== DG O-34:1 ==

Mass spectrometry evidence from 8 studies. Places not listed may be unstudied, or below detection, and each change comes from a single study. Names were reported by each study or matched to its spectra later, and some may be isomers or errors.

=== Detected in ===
• skeletal muscle (Danio rerio)	1 study
• blood plasma (Homo sapiens)	1 study
• A375 cells (Homo sapiens)	1 study
• MIA PaCa-2 cells (Homo sapiens)	1 study
• frontal cortex (Homo sapiens)	1 study
• epididymal adipose tissue (Mus musculus)	1 study
• cerebral cortex (Mus musculus)	1 study
• liver (Mus musculus)	1 study
• skeletal muscle (Mus musculus)	1 study
• heart (Mus musculus)	1 study

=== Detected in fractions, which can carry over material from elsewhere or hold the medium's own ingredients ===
• frontal cortex, extracellular vesicles (Homo sapiens)	1 study

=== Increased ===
• heart of 75-day-old mice | CHCHD10 S55L mutant vs wild type, both on control diet | 5.7x (n=8)
• liver of male C57BL/6J mice | aged (112 weeks) vs young (8 weeks) | 6.7x (n=5)

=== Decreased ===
• heart of 75-day-old mice | high fat diet vs control diet, in CHCHD10 S55L heterozygous mice | 1.8x (n=8)